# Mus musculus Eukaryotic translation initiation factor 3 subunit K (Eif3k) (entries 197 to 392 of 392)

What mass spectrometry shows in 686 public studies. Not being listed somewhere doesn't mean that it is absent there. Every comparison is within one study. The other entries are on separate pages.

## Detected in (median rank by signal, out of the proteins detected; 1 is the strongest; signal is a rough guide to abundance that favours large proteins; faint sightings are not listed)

- dentate gyrus	no. 1400 of 3800 (2 studies, 910 to 1900)
- lung tumor	no. 1600 of 5000 (2 studies, 1500 to 1700)
- hepatocytes	no. 1400 of 3900 (5 studies, 610 to 2200)
- saliva	no. 1200 of 2700 (1 study)
- Th17 cells	no. 1600 of 4600 (2 studies, 920 to 2200)
- colon	no. 1400 of 3700 (10 studies, middle half 1200 to 1600)
- MH22a cells	no. 1900 of 6300 (1 study)
- back skin	no. 1400 of 3600 (1 study)
- distal colon	no. 1800 of 6000 (1 study)
- cortical GFP-negative cells	no. 1500 of 3900 (2 studies, 1300 to 1700)
- blood plasma	no. 1200 of 2400 (1 study)
- kidney abscess (Mus musculus with Staphylococcus aureus)	no. 1100 of 2100 (1 study)
- spinal cord	no. 1800 of 5400 (2 studies, 1400 to 2100)
- neural retina	no. 1900 of 6200 (2 studies, 1400 to 2400)
- bone marrow monocytes	no. 1600 of 4100 (1 study)
- skin fibroblasts	no. 1800 of 5400 (1 study)
- B cells	no. 1900 of 6000 (3 studies, 1300 to 2300)
- primary neurons	no. 2300 of 9200 (1 study)
- epididymal white adipose tissue	no. 1800 of 5500 (4 studies, 1100 to 2700)
- reprogrammed hepatocytes	no. 1500 of 3800 (1 study)
- lung	no. 1900 of 6000 (16 studies, middle half 1600 to 2100)
- proximal colon	no. 1900 of 5900 (1 study)
- TtT/GF cells	no. 1100 of 2000 (1 study)
- kidney	no. 1800 of 5200 (23 studies, middle half 1500 to 2100)
- soleus muscle	no. 1700 of 4800 (5 studies, 1300 to 2500)
- activated splenocytes	no. 1800 of 5000 (1 study)
- cortex	no. 1900 of 5400 (2 studies, 1800 to 1900)
- skeletal muscle	no. 1500 of 3700 (11 studies, middle half 1400 to 1600)
- Hoxb8-derived neutrophils	no. 1600 of 3900 (1 study)
- cerebellum	no. 2100 of 6600 (5 studies, 1300 to 4300)
- gastrocnemius muscle	no. 1500 of 3400 (5 studies, 1100 to 2100)
- Y1 cells	no. 1500 of 3400 (1 study)
- circle of Willis	no. 1600 of 4000 (1 study)
- ML-1 cells	no. 2200 of 7000 (1 study)
- synovial fluid	no. 1200 of 2000 (1 study)
- liver sinusoidal endothelial cells	no. 2100 of 6500 (1 study)
- cerebral cortex	no. 2100 of 6300 (11 studies, middle half 1800 to 2600)
- RIL-175 cells	no. 1200 of 1900 (1 study)
- spinal cord stem cell cultures	no. 1900 of 4900 (1 study)
- kidney tubules	no. 2100 of 6100 (2 studies, 1900 to 2200)
- glomerulus	no. 1900 of 5100 (4 studies, 1200 to 2200)
- KP-1 cells	no. 1600 of 3600 (1 study)
- cardiac endothelial cells	no. 1200 of 2100 (1 study)
- rectus femoris muscle	no. 1400 of 2700 (1 study)
- cortical thymic epithelial cells	no. 1500 of 2900 (1 study)
- cecum	no. 1800 of 4200 (1 study)
- osteoclasts	no. 1700 of 3400 (1 study)
- heart left ventricle	no. 1800 of 4200 (3 studies, 1300 to 2300)
- spleen B cells	no. 2200 of 5900 (2 studies, 1700 to 2800)
- lymph node fibroblastic reticular cells	no. 1500 of 2800 (1 study)
- podocytes	no. 2100 of 5500 (2 studies, 1900 to 2400)
- muscle	no. 1700 of 3500 (2 studies, 1700 to 1800)
- bone marrow-derived macrophages (Mus musculus with Mycobacterium avium)	no. 1400 of 2100 (1 study)
- pancreatic cancer organoids	no. 2100 of 5100 (1 study)
- right atrium	no. 2200 of 5500 (1 study)
- LLC cells	no. 2200 of 5500 (1 study)
- diaphragm	no. 2300 of 6100 (1 study)
- colon epithelial cells	no. 2000 of 4700 (5 studies, 780 to 2800)
- cultured hippocampal neurons	no. 2000 of 4400 (1 study)
- small intestine epithelium	no. 2000 of 4200 (2 studies, 1900 to 2000)
- left atrium	no. 2200 of 5500 (1 study)
- sublingual gland	no. 1900 of 3900 (1 study)
- blood basophils	no. 1800 of 3700 (1 study)
- cultured microglia	no. 2600 of 7000 (1 study)
- brain	no. 2300 of 5800 (33 studies, middle half 1900 to 2800)
- heart	no. 1900 of 4000 (28 studies, middle half 1700 to 2400)
- cecal submucosal edema	no. 1400 of 2100 (1 study)
- subcutaneous adipose tissue	no. 2500 of 6200 (2 studies, 2200 to 2800)
- prefrontal cortex	no. 2400 of 5600 (4 studies, 1700 to 3300)
- nucleus accumbens	no. 2300 of 5400 (1 study)
- B16 cells	no. 2400 of 5600 (1 study)
- visceral adipose tissue	no. 2600 of 6300 (2 studies, 2500 to 2600)
- NSC-34 cells	no. 2600 of 6300 (1 study)
- N9 microglia	no. 2600 of 6300 (1 study)
- striatum	no. 2500 of 5700 (7 studies, 800 to 4500)
- tenocytes	no. 2600 of 6200 (1 study)
- mammary xenograft tumor (Homo sapiens with Mus musculus)	no. 3000 of 8100 (1 study)
- heart infarct border zone	no. 1800 of 2900 (1 study)
- brain endothelial cells	no. 2200 of 4300 (5 studies, 1200 to 2400)
- hippocampus	no. 2400 of 4900 (30 studies, middle half 1700 to 2700)
- lung fibroblasts	no. 2900 of 7100 (1 study)
- sperm	no. 2200 of 4200 (3 studies, 1800 to 2400)
- aorta	no. 2400 of 4400 (3 studies, 1700 to 3100)
- glomerular endothelial cells	no. 2300 of 4000 (1 study)
- MII oocytes	no. 2300 of 3800 (2 studies, 950 to 3600)
- corpus callosum	no. 2600 of 5100 (2 studies, 2500 to 2800)
- liver endothelial cells	no. 2400 of 4100 (1 study)
- forebrain	no. 3300 of 7600 (1 study)
- muscle-tendon junction	no. 2200 of 3400 (1 study)
- cardiomyocytes	no. 2900 of 5800 (2 studies, 2500 to 3400)
- lineage-negative bone marrow cells	no. 2600 of 4000 (1 study)
- cortical astrocytes	no. 3300 of 6500 (1 study)
- thalamus	no. 3900 of 8800 (1 study)
- frontal cortex	no. 3100 of 5400 (2 studies, 1800 to 4300)
- colon epithelium (Mus musculus with Citrobacter rodentium)	no. 3400 of 6300 (1 study)
- olfactory bulb	no. 3000 of 4800 (2 studies, 1800 to 4300)
- thoracic aorta	no. 5500 of 7900 (1 study)

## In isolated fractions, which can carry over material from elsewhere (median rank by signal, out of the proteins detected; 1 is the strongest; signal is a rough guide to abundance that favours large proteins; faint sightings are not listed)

- J774 macrophages, light membranes	no. 140 of 3100 (1 study)
- neocortex, 80S ribosomes	no. 180 of 2200 (1 study)
- bone marrow, cytoplasm	no. 620 of 7300 (1 study)
- small intestinal epithelial cells, cytosol	no. 550 of 4900 (1 study)
- SCLC cells, extracellular vesicles	no. 380 of 2300 (1 study)
- stem cells, chromatin	no. 530 of 4300 (1 study)
- mesothelial cells, cytosol	no. 540 of 4200 (1 study)
- cancer-associated fibroblasts, culture medium	no. 490 of 3400 (1 study)
- hepatic stellate cells, cytosol	no. 520 of 3100 (1 study)
- embryonic stem cells, cytosol	no. 540 of 3300 (1 study)
- bone marrow neutrophils, neutrophil extracellular traps	no. 710 of 4600 (1 study)
- bone marrow neutrophils, neutrophil extracellular traps (Mus musculus with SFTS virus)	no. 680 of 4200 (1 study)
- lung, nuclear extract	no. 900 of 7400 (1 study)
- macrophages, ribosomes	no. 400 of 1400 (1 study)
- neocortex, polysomes	no. 480 of 2000 (1 study)
- liver, nuclear extract	no. 920 of 6500 (1 study)
- C2C12 cells, cytoplasm	no. 980 of 6900 (1 study)
- kidney, nuclear extract	no. 1000 of 7200 (1 study)
- cortical neuron soma, soma	no. 930 of 5800 (1 study)
- pachytene/diplotene/diakinesis spermatocytes, chromatin	no. 560 of 2000 (1 study)
- cerebral cortex, cytosol	no. 1200 of 8200 (1 study)
- small intestinal epithelial cells, membranes	no. 1000 of 6400 (1 study)
- cortical neurons, membranes	no. 620 of 2100 (1 study)
- hippocampus, cytosol	no. 1200 of 7800 (1 study)
- liver, cytoplasm	no. 1300 of 6600 (1 study)
- brain endothelial cells, extracellular vesicles	no. 1100 of 4900 (1 study)
- GT1-7 cells, light organelle pellet	no. 970 of 3500 (1 study)
- embryonic stem cells, nucleus	no. 1200 of 5400 (2 studies, 450 to 2000)
- brain microvessels, microvascular fragments	no. 1600 of 9100 (1 study)
- embryonic fibroblasts, membranes	no. 1100 of 3700 (1 study)
- bone marrow, membranes	no. 1700 of 8500 (1 study)
- gonadal white adipocytes, culture medium	no. 1600 of 6900 (1 study)
- mesothelial cells, membranes	no. 1500 of 6000 (1 study)
- MH-S cells, extracellular vesicles	no. 1300 of 4300 (1 study)
- embryonic stem cells, chromatin	no. 2300 of 7900 (1 study)

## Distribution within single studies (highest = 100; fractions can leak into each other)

- liver 100, kidney 64, brain 38
- thymus 100, spleen 59, lung 8
- BV-2 cells 100, microglia 26, cultured microglia 16
- liver 100, kidney 75, brain 55
- bone marrow 100, spleen 89, stomach 78, liver 76, down to skeletal muscle 17
- paw skin 100, dorsal root ganglion 83, dorsal spinal cord 43, sciatic nerve 42
- fractions of neural stem cells: cytosol 100, whole 55, nucleus 25
- fractions of 4T1 cells: 2800 g pellet 100, large extracellular vesicles 45, blebbisomes 36, small extracellular vesicles 29, down to motile vesicles 5

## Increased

- LPS + IL-4 stimulation vs naive — primary B cells from mouse lymph nodes, activated in culture — 1.8-fold (n=3)
- activated vs naive — primary B cells from mouse lymph nodes — 2.6-fold (n=3)
- anti-IgM (40 h) vs naive — B cells purified from lymph nodes of adult C57BL/6 mice — 2.1-fold (n=3)
- anti-IgM + anti-CD40 (40 h) vs naive — B cells purified from lymph nodes of adult C57BL/6 mice — 2.2-fold (n=3)
- anti-IgM + anti-CD40 + IL-4 (40 h) vs naive — B cells purified from lymph nodes of adult C57BL/6 mice — 2.3-fold (n=3)
- anti-IgM + IL-4 (40 h) vs naive — B cells purified from lymph nodes of adult C57BL/6 mice — 2-fold (n=3)
- blastocyst vs full-grown oocyte — blastocysts from C57BL/6J female x PWK/PhJ male mice, cultured in vitro from 8-cell embryos vs full-grown oocytes of C57BL/6J female mice — 2-fold (n=2)
- epiblast-like cells (48 h differentiation) vs naive embryonic stem cells, both wild type — epiblast-like cells differentiated for 48 h from mouse J1 embryonic stem cells vs naive mouse J1 embryonic stem cells cultured in 2i/LIF — 2.6-fold (n=3)
- heterozygous Chchd10 mutant knock-in vs wild type — heart tissue of mice — 1.4-fold (n=4)
- IgE, IL-4 and IL-33 vs untreated — cultured primary mouse mast cells — 1.6-fold (n=4)
- 24 h activation with anti-CD3/CD28 vs resting, young mice — naive CD4+ T cells purified from spleens of mice — 1.8-fold (n=3)
- 24 h 2D culture of primary hepatocytes vs whole liver — primary hepatocytes isolated from liver of adult male C57BL/6NTac mice and 2D-cultured vs liver of adult male C57BL/6NTac mice — 2.1-fold (n=8)
- IFN-γ activation vs resting — phagosomes isolated from RAW264.7 mouse macrophages — quantified only in IFN-γ (n=3)
- activated (CD11a-positive) vs control (CD11a-negative) CD4+ T cells, in P2rx7 knockout mice — flow-sorted splenic CD4+ T cells from Plasmodium chabaudi-infected mice at day 6 of infection — quantified only in P2rx7-/- activated (n=3)
- smooth muscle-specific LRP1 knockout vs wild type — superior mesenteric artery of 14-week-old mice — quantified only in LRP1 knockout (n=4)

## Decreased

- mTOR inhibitor (5 days) vs normal E4.5 — single pre-implantation mouse embryos — 1.7-fold (n=4)
- 4 weeks vs 1 week of age — brain of C57BL/6J mice — 1.6-fold (n=9)
- DSS colitis day 80 vs healthy — decellularized extracellular matrix of colon from mice — 2.2-fold (n=5)
- mTOR inhibitor (48 h) vs untreated — mouse E14 embryonic stem cells — 1.6-fold (n=3)
- Elp3 knockout vs control, both with 50 nM rapamycin — mouse EPP2 pancreatic cancer cells with doxycycline-induced Cas9 — 1.5-fold (n=5)
- day 4 neutrophils vs day 0 progenitors, control cells — neutrophils differentiated from mouse Hoxb8 cells for 4 days vs mouse Hoxb8 cell-derived progenitors, before differentiation — 2.9-fold (n=3)
- Suox knockout vs wild type — liver of mice — 1.7-fold (n=5)
- 4T1 tumor-bearing sham-irradiated vs non-tumor-bearing control — lungs of adult female Balb/c mice — quantified only in healthy control (n=4)
- IgE and IL-4 vs untreated — cultured primary mouse mast cells — 1.5-fold (n=4)
- osmotic stress (sucrose 450 mosm/L, 24 h) vs control medium, both mock transfected — mouse embryonic fibroblast (MEF) cells — 1.7-fold (n=5)
- Ndufs4 knockout vs non-targeting control — allograft tumors of mouse melanoma cells grown in C57BL/6 mice — 1.4-fold (n=4)
- 4F mini-oocytes (day 21) vs in vivo fully grown oocytes — oocyte-like cells (mini-oocytes) induced in culture from mouse embryonic stem cells vs fully grown oocytes collected from ovaries of mice — 1.9-fold (n=3)
- 8F mini-oocytes (day 21) vs in vivo fully grown oocytes — oocyte-like cells (mini-oocytes) induced in culture from mouse embryonic stem cells vs fully grown oocytes collected from ovaries of mice — 1.7-fold (n=3)
- valinomycin vs vehicle — mouse NIH-3T3 fibroblasts — 1.5-fold (n=3)
- 4 weeks vs 1 week of age — spleen of C57BL/6J mice — 1.5-fold (n=10)
- fluvastatin pre-treatment vs none, both LPS + IL-4 in normal medium — splenic B cells from adult C57BL/6J mice — 1.6-fold (n=4)
- fluvastatin pre-treatment vs none, both LPS + IL-4 in cholesterol-free medium — splenic B cells from adult C57BL/6J mice — 2-fold (n=4)

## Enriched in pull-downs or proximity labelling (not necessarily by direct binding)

- anti-EZH2 pull-down vs IgG control — immunoprecipitates from the cytoplasmic fraction of mouse B16 melanoma cells — quantified only in EZH2 IP (n=3)
- anti-RBM5 rabbit antibody pull-down vs no-antibody control, wild type — brain tissue of wild-type and R6/2 Huntington's disease model mice, co-immunoprecipitation — quantified only in WT RBM5 rabbit Ab (n=4)
- anti-MYT1L pull-down vs IgG control, in wild-type mice — immunoprecipitates from brain hemispheres of newborn (P0) mice — quantified only in WT MYT1L IP (n=3)
- anti-MYT1L pull-down vs IgG control, in heterozygous Myt1l mutant mice — immunoprecipitates from brain hemispheres of newborn (P0) mice — quantified only in HET MYT1L IP (n=3)
- 10 µM sterculic acid vs vehicle, no LPS — streptavidin pull-downs of biotin-tetrazine clicked proteins from mouse DC2.4 dendritic cells — 4.3-fold (n=3)
- 10 µM sterculic acid vs vehicle, both after 100 ng/mL LPS for 24 h — streptavidin pull-downs of biotin-tetrazine clicked proteins from mouse DC2.4 dendritic cells — 5.2-fold (n=3)
- BirA*-LSD1 pull-down vs BirA*-NLS, retinoic acid for 24 h — streptavidin pull-downs from mouse embryonic stem cells stably expressing BirA* fusion proteins — 3-fold (n=4)
- FLAG-Eif4a2 isoform 1 pull-down vs empty FLAG vector — anti-FLAG pull-downs from Eif4a2-knockout mouse embryonic stem cells — 9.7-fold (n=3)
- 5' cap0 dsRNA vs 5' hydroxyl dsRNA — nucleic acid affinity pull-downs from lysates of mouse RAW 264.7 macrophages — quantified only in dsRNA-CAP0 (n=4)
- CD5 pull-down from wild-type vs Cd5-knockout thymocytes, both pervanadate-treated — anti-CD5 pull-downs from mouse thymocytes — 21-fold (n=8)

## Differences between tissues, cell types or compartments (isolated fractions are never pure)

- MoVes vs small EVs — extracellular vesicles from mouse 4T1 breast cancer cells — 5-fold lower (n=3)
- MoVes vs large EVs — extracellular vesicles from mouse 4T1 breast cancer cells — 10-fold lower (n=3)
- GFP-positive interneurons vs GFP-negative cells, both from sham mice — Mus musculus — 1.7-fold higher (n=6)
- dorsal spinal cord vs dorsal root ganglia — Mus musculus — 1.9-fold lower (n=6)
- kidney vs brain — Mus musculus — 1.7-fold higher (n=2)
- kidney vs brain — Mus musculus — 1.3-fold higher (n=2)
- kidney vs liver, ZT10 — Mus musculus nuclear extract — 1.6-fold lower (n=3)
- liver vs brain — Mus musculus — 2.7-fold higher (n=2)
- liver vs brain — Mus musculus — 1.8-fold higher (n=2)
- nucleus vs whole cell input — mouse neural stem cells — 2.3-fold lower (n=4)
- nucleus vs cytosol — mouse neural stem cells — 4.1-fold lower (n=4)
- podocytes vs endothelial cells — Mus musculus — 1.6-fold higher (n=5)
- outer nuclear layer vs photoreceptor segments, in control mice — Mus musculus — 3-fold lower (n=6)
- TIS vs parental cell lysate — Mus musculus T-cell blasts — 150-fold lower (n=3)